Sus scrofa PFKP_tv1 ATP-dependent 6-phosphofructokinase

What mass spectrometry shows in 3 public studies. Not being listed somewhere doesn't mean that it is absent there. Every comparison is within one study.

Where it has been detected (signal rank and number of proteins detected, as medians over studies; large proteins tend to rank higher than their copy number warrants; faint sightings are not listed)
- pituitary gland	no. 94 of 6400 (1 study)
- artery	no. 240 of 2100 (1 study)
- small intestine submucosa	no. 670 of 1300 (1 study)

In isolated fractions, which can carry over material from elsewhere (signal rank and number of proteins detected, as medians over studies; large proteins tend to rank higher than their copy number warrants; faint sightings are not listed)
- artery, decellularized extracellular matrix	no. 300 of 2400 (1 study)